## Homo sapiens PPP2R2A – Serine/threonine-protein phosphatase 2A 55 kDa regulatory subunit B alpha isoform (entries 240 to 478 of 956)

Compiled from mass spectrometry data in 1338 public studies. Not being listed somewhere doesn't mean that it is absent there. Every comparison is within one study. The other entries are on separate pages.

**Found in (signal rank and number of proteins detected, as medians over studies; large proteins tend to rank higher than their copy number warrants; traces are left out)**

- RPE1 cells: #960 of 3800 (4 studies, 810 to 1000)
- HGEK-16 gingival keratinocytes: #860 of 3100 (1 study)
- A375R cells: #1200 of 5600 (1 study)
- AML cells: #1200 of 6000 (3 studies, 670 to 2000)
- SNU-C5 cells (Homo sapiens with Escherichia coli): #1500 of 9100 (1 study)
- ME-1 cells: #1200 of 5800 (1 study)
- 293T cells (Homo sapiens with Severe acute respiratory syndrome coronavirus 2): #1400 of 7600 (1 study)
- induced neurons: #1200 of 5900 (5 studies, 880 to 1600)
- Kasumi-1 cells: #1100 of 4500 (3 studies, 900 to 1500)
- HaCaT cells: #1100 of 4900 (6 studies, 720 to 2600)
- iPSC-derived endothelial cells: #1300 of 6700 (1 study)
- pericytes: #1300 of 6500 (1 study)
- OV81.2 cells: #1300 of 7200 (1 study)
- H4 cells: #1100 of 5100 (1 study)
- A375 cells: #1200 of 5800 (13 studies, middle half 1000 to 1200)
- A549 cells: #1300 of 6300 (27 studies, middle half 1000 to 1500)
- mammary xenograft tumor (Homo sapiens with Mus musculus): #1400 of 8100 (1 study)
- urinary bladder: #880 of 3100 (2 studies, 520 to 1200)
- TEX cells: #1300 of 6800 (1 study)
- A-498 cells: #1400 of 7400 (1 study)
- SW48 cells: #920 of 3400 (1 study)
- parietal cortex: #970 of 3700 (1 study)
- iPS cells: #920 of 3400 (5 studies, 690 to 1100)
- KM12C cells: #1300 of 6800 (1 study)
- iPSC-derived cardiomyocytes: #1100 of 4600 (8 studies, middle half 830 to 1900)
- NCI-H1975 cells: #1200 of 5500 (2 studies, 1100 to 1300)
- upper respiratory tract swabs (Homo sapiens with Severe acute respiratory syndrome coronavirus 2): #560 of 1200 (1 study)
- 2-cell embryo: #1300 of 6100 (1 study)
- iPSC-derived midbrain progenitor cells: #1300 of 6700 (1 study)
- JHOC-5 cells: #1300 of 6900 (2 studies, 900 to 1800)
- PL-21 cells: #1200 of 5700 (1 study)
- Purkinje cells: #940 of 3400 (1 study)
- glioma stem cells: #1400 of 7000 (3 studies, 1400 to 2400)
- A549 cells (Homo sapiens with Simian adenovirus Y25 with Severe acute respiratory syndrome coronavirus 2): #1300 of 6400 (1 study)
- SNU-C5 cells: #1500 of 8000 (1 study)
- tear fluid and conjunctival cells: #540 of 1100 (1 study)
- HPDE cells: #830 of 2500 (1 study)
- THP-1 macrophages (Homo sapiens with Vaccinia virus): #1400 of 7200 (1 study)
- OCI-Ly1 cells: #1500 of 7900 (1 study)
- colon organoids: #960 of 3300 (3 studies, 920 to 1300)
- left atrium: #1200 of 5300 (1 study)
- COR-L24 cells: #1500 of 8500 (1 study)
- OE33 cells: #1100 of 4600 (2 studies, 1000 to 1200)
- stem cell-derived cardiomyocyte aggregates: #1000 of 4000 (1 study)
- MM6 cells: #1300 of 5900 (1 study)
- iPSC-derived cortical neurons: #1200 of 5500 (2 studies, 640 to 1800)
- white matter: #750 of 2000 (6 studies, 320 to 1200)
- NCI-H1650 cells: #970 of 3300 (1 study)
- fibroblasts (Homo sapiens with Murine respirovirus): #1400 of 7300 (1 study)
- VM-Cub-1 cells: #820 of 2400 (1 study)
- mesenchymal stem cells: #1200 of 4800 (4 studies, 900 to 1500)
- H226 cells: #950 of 3100 (1 study)
- hippocampus: #1100 of 4200 (3 studies, 620 to 1200)
- placenta barrier model: #1400 of 7000 (1 study)
- Huh7 cells (Homo sapiens with Poliovirus): #720 of 1800 (1 study)
- MRC-5 cells: #1200 of 4700 (2 studies, 1100 to 1200)
- BJ-5ta cells: #1400 of 6400 (1 study)
- MRC-5 cells (Homo sapiens with Simian adenovirus Y25 with Severe acute respiratory syndrome coronavirus 2): #1300 of 5900 (1 study)
- A2780 cells: #1500 of 7300 (3 studies, 990 to 2400)
- DU145 cells: #1400 of 6200 (2 studies, 1300 to 1400)
- U-87 MG cells: #1200 of 5200 (4 studies, 1100 to 2300)
- HPAC cells: #1100 of 4300 (2 studies, 1000 to 1200)
- LP-1 cells: #1600 of 8100 (1 study)
- hepatic progenitor cells: #1000 of 3400 (1 study)
- NCI-H1568 cells: #1500 of 7200 (1 study)
- ML-2 cells: #1300 of 5800 (1 study)
- SKM-1 cells: #1300 of 6000 (1 study)
- SKOV3-IP1 cells: #1400 of 6300 (1 study)
- right atrium: #1300 of 5200 (2 studies, 1100 to 1400)
- BE(2)-C cells: #1300 of 5400 (2 studies, 1200 to 1400)
- ChiPS4 cells: #1100 of 3900 (1 study)
- HCCLM3 cells: #1300 of 5800 (1 study)
- hepatic stellate cells: #1400 of 6400 (1 study)
- heart left ventricle: #1100 of 4300 (4 studies, 930 to 1200)
- A549 cells (Homo sapiens with Influenza B virus): #1300 of 5300 (1 study)
- HT-29 cells: #1500 of 7100 (6 studies, 750 to 2700)
- TIG-3 cells: #1400 of 6700 (1 study)
- DKFZ-BT40 cells: #1300 of 5600 (1 study)
- neural stem cell spheroids: #910 of 2600 (1 study)
- NB1 cells: #1600 of 8300 (2 studies, 850 to 2400)
- SD-1 cells: #1300 of 5700 (1 study)
- BEAS-2B cells: #1300 of 5100 (2 studies, 1100 to 1400)
- BT12 cells: #860 of 2400 (1 study)
- A549 cells (Homo sapiens with Human adenovirus C serotype 5): #1300 of 5600 (1 study)
- HEL92.1.7 cells: #1400 of 5800 (1 study)
- UT-7 cells: #1400 of 5900 (1 study)
- lung adenocarcinoma cells: #1500 of 7100 (2 studies, 1400 to 1600)
- heart: #1100 of 3500 (4 studies, 970 to 1800)
- embryonic stem cells: #1500 of 7200 (5 studies, 920 to 1700)
- iPSC-derived myoblasts: #1400 of 5700 (1 study)
- Calu-3 cells (Homo sapiens with Severe acute respiratory syndrome coronavirus 2): #1600 of 7400 (4 studies, 740 to 2200)
- microglia: #1500 of 7200 (1 study)
- myoblasts (Homo sapiens with Zika virus): #1000 of 3300 (1 study)
- keratinocytes: #1100 of 4000 (5 studies, 660 to 1200)
- diffuse intrinsic pontine glioma cells: #920 of 2600 (1 study)
- skeletal muscle myotubes: #1100 of 3400 (2 studies, 870 to 1200)
- iPSC-derived neural stem cells: #700 of 1500 (1 study)
- glioblastoma cells: #1400 of 6400 (5 studies, 740 to 2800)
- cerebellum: #1100 of 3700 (5 studies, 860 to 1300)
- SET-2 cells: #1400 of 5900 (1 study)
- KCNR cells: #1700 of 8700 (1 study)
- iPSC-derived neural stem cells (Homo sapiens with Zika virus): #710 of 1500 (1 study)
- gingival crevicular fluid (Homo sapiens with microbial community): #910 of 2500 (1 study)
- gingival fibroblasts (Homo sapiens with Human alphaherpesvirus 1): #1300 of 5200 (1 study)
- imBMEP-A cells: #1100 of 3500 (1 study)
- ES-2 cells: #1300 of 4800 (1 study)
- prostate: #1300 of 4700 (2 studies, 1100 to 1400)
- HCT116 cells: #1400 of 5700 (27 studies, middle half 1100 to 1700)
- 1BR3-hTERT cells: #1600 of 7400 (1 study)
- CD4+ T cells: #1600 of 7700 (3 studies, 1100 to 3200)
- LGG275 astrocytoma cells: #1400 of 5300 (1 study)
- cardiac fibroblasts: #1000 of 3200 (2 studies, 940 to 1200)
- neuroepithelial stem cells: #1100 of 3200 (1 study)
- brown adipocytes: #1000 of 3100 (1 study)
- blood neutrophils: #1200 of 3900 (8 studies, middle half 1100 to 1300)
- KM12L4a cells: #1400 of 5600 (1 study)
- meibomian gland carcinoma cells: #1100 of 3800 (1 study)
- MAST109 cells: #1800 of 8700 (1 study)
- PLB-985 cells: #1500 of 5900 (1 study)
- Huh7 cells (Homo sapiens with Zika virus): #800 of 1800 (1 study)
- granulosa cells: #1200 of 4000 (4 studies, 1000 to 1700)
- HepAD38 cells: #1300 of 4400 (1 study)
- colorectal adenoma: #1400 of 5200 (2 studies, 1200 to 1600)
- adipocytes: #1200 of 3700 (2 studies, 1100 to 1300)
- RPMI-8226 cells: #1500 of 6200 (2 studies, 1100 to 1900)
- hepatocyte-like cells: #1100 of 3300 (1 study)
- NCI-H2030 cells: #1500 of 6500 (2 studies, 1400 to 1700)
- A549-ACE2 cells: #1400 of 5700 (3 studies, 1100 to 3200)
- pericytes (Homo sapiens with Severe acute respiratory syndrome coronavirus 2): #1500 of 6500 (1 study)
- BeWo b30 cells: #1200 of 4000 (1 study)
- A549-ACE2 cells (Homo sapiens with Severe acute respiratory syndrome-related coronavirus): #1400 of 5700 (1 study)
- skin mast cells: #1000 of 2900 (1 study)
- A549-ACE2 cells (Homo sapiens with Severe acute respiratory syndrome coronavirus 2): #1400 of 5700 (3 studies, 1200 to 3100)
- Hs 766T cells: #1000 of 2700 (1 study)
- HFFF-TERT fibroblasts: #1600 of 6900 (2 studies, 1400 to 1700)
- SQ20B cells: #1100 of 3200 (1 study)
- pericytes (Homo sapiens with Human immunodeficiency virus 1 with Severe acute respiratory syndrome coronavirus 2): #1500 of 6500 (1 study)
- liver metastasis: #1600 of 7000 (1 study)
- HUVEC-CS cells: #1500 of 5900 (1 study)
- iPSC-derived microglia: #1300 of 4800 (4 studies, 1000 to 2300)
- HFF-1 cells (Homo sapiens with Human betaherpesvirus 5): #1400 of 5100 (1 study)
- U251 cells: #1400 of 5400 (3 studies, 1300 to 1500)
- Caco-2 cells (Homo sapiens with Severe acute respiratory syndrome coronavirus 2): #1400 of 5100 (4 studies, 1200 to 1900)
- MelJuSo cells: #1400 of 5000 (2 studies, 1100 to 1600)
- KGN cells: #1200 of 4100 (3 studies, 1000 to 1400)
- neutrophils: #1100 of 3100 (4 studies, 850 to 1300)
- adipose tissue mast cells: #1100 of 3000 (1 study)
- A431 cells: #1700 of 7900 (3 studies, 1700 to 4000)
- HFFF-TERT fibroblasts (Homo sapiens with Vaccinia virus): #1600 of 6900 (2 studies, 1500 to 1700)
- naive B cells: #1100 of 3300 (2 studies, 1000 to 1200)
- pancreatic β-like cell spheroids: #950 of 2400 (1 study)
- THP-1 cells (Homo sapiens with Mycobacterium marinum): #1100 of 3100 (1 study)
- WPMY-1 cells: #1100 of 3100 (1 study)
- pancreatic neuroendocrine neoplasm: #1600 of 7000 (1 study)
- skin fibroblasts: #1300 of 4300 (8 studies, middle half 1100 to 1500)
- thyroid gland: #1300 of 4100 (2 studies, 1200 to 1300)
- bone marrow mesenchymal progenitor cells: #1200 of 3500 (1 study)
- kidney: #1200 of 3900 (5 studies, 940 to 1900)
- colon goblet cells: #1600 of 6800 (1 study)
- intrahepatic cholangiocarcinoma cell lines: #1000 of 2700 (1 study)
- Hs 578T cells: #1500 of 5600 (2 studies, 1400 to 1500)
- fibroblasts: #1500 of 5700 (6 studies, 1300 to 2700)
- liver spheroids: #1500 of 5900 (1 study)
- ERα-CALUX cells: #1400 of 4700 (1 study)
- Mono-Mac-6 cells: #1500 of 6000 (1 study)
- occipital cortex: #1200 of 3800 (1 study)
- melanoma: #1700 of 7300 (3 studies, 970 to 2000)
- MDA-MB-231 cells: #1400 of 4700 (33 studies, middle half 1000 to 1600)
- germinal vesicle oocytes: #1500 of 6000 (1 study)
- limbal epithelial stem cells: #1300 of 4100 (1 study)
- SK-OV-3 cells: #1300 of 4400 (4 studies, 900 to 2000)
- aortic smooth muscle cells: #1400 of 5300 (1 study)
- SU-DIPGXIII cells: #1000 of 2600 (1 study)
- medulla oblongata: #1100 of 2900 (1 study)
- hTERT-BJ-5ta fibroblasts: #960 of 2300 (1 study)
- trophectoderm stem cells: #1100 of 3000 (1 study)
- MCF-7 cells: #1400 of 4600 (30 studies, middle half 1200 to 1700)
- soleus muscle: #1400 of 4700 (2 studies, 1100 to 1600)
- MUTZ-3 cells: #1300 of 4200 (1 study)
- SiHa cells (Homo sapiens with Human papillomavirus type 16): #1300 of 3900 (1 study)
- PC-3 cells: #1500 of 5800 (10 studies, middle half 1200 to 1700)
- skeletal muscle: #930 of 2100 (16 studies, middle half 620 to 1200)
- skeletal muscle fibers: #920 of 2100 (6 studies, 660 to 1200)
- iPSC-derived cardioids: #1400 of 4600 (1 study)
- skin: #1200 of 3400 (10 studies, middle half 990 to 1300)
- HFF-1 cells: #1400 of 4700 (4 studies, 600 to 1500)
- interventricular septum: #1500 of 5400 (1 study)
- ocular surface: #810 of 1600 (1 study)
- U937 cells: #1500 of 5400 (6 studies, 840 to 2000)
- hESC-derived organoids: #1700 of 7200 (1 study)
- trophoblast stem cells: #1400 of 4400 (1 study)
- B cells: #1100 of 2900 (3 studies, 440 to 1500)
- H460 cells: #1700 of 6500 (1 study)
- OVCAR-8 cells: #1600 of 6000 (3 studies, 1300 to 1700)
- IMR-32 cells: #1200 of 3200 (1 study)
- iPSC-derived astrocytes: #1700 of 6800 (4 studies, 700 to 2700)
- dental pulp stem cells: #1400 of 4400 (1 study)
- myoblasts: #1100 of 2700 (2 studies, 960 to 1200)
- iPSC-derived macrophages: #1400 of 4500 (4 studies, 1300 to 1800)
- KBM-7 cells: #1800 of 7500 (1 study)
- medulloblastoma: #1800 of 7700 (2 studies, 1500 to 2100)
- Mast97 cells: #1900 of 8700 (1 study)
- 451Lu cells: #1300 of 4000 (1 study)
- epidermis of skin equivalent: #1300 of 3700 (1 study)
- blastocyst: #1600 of 5800 (1 study)
- thoracic aorta: #1700 of 6800 (1 study)
- iPSC-derived retinal pigment epithelium: #1800 of 7600 (1 study)
- LS174T cells: #1400 of 4700 (2 studies, 1300 to 1600)
- hCMEC/D3 cells: #1500 of 5500 (2 studies, 860 to 2200)
- T2 cells: #1400 of 4700 (1 study)
- thymus: #1200 of 3100 (1 study)
- carotid artery: #970 of 2200 (1 study)
- breast: #1700 of 6600 (2 studies, 1600 to 1800)
- foreskin fibroblasts: #1100 of 3000 (3 studies, 1100 to 1500)
- iPSC-derived neural cells: #1900 of 8300 (1 study)
- EGI-1 cells: #1600 of 5800 (1 study)
- dermal fibroblasts: #1600 of 5700 (9 studies, middle half 1300 to 2100)
- dentate gyrus: #1500 of 4900 (1 study)
- SK-MEL-239 cells: #1400 of 4700 (1 study)
- OVSAHO cells: #1500 of 5000 (1 study)
- articular chondrocytes: #1800 of 7200 (1 study)
- bladder cancer cell lines: #1500 of 4900 (1 study)
- CHLA-266 cells: #1100 of 2700 (1 study)
- SNU-475 cells: #680 of 1000 (1 study)
- differentiated neurons: #1200 of 3200 (1 study)
- RCC4 cells: #1700 of 6300 (1 study)
- jejunal enterocytes: #1700 of 6200 (1 study)
- CD34+ hematopoietic stem/progenitor cells: #1800 of 7000 (1 study)
- infrarenal aorta: #1000 of 2300 (1 study)
- brain organoids (Homo sapiens with Oropouche virus): #1600 of 5200 (1 study)
- BT-474 cells: #1600 of 5800 (4 studies, 1500 to 2100)
- dermal microvascular endothelial cells: #1800 of 6700 (2 studies, 1300 to 2300)
- JeKo-1 cells: #1600 of 5500 (1 study)
- D283 Med cells: #2100 of 9600 (1 study)
- AC16 cells: #1700 of 6500 (2 studies, 1700 to 1800)
- synovial fibroblasts: #1700 of 6000 (1 study)
- lymph node perfusate: #840 of 1500 (1 study)
- HMEC-1 cells: #1300 of 3300 (1 study)
- 2102Ep cells: #1200 of 3200 (1 study)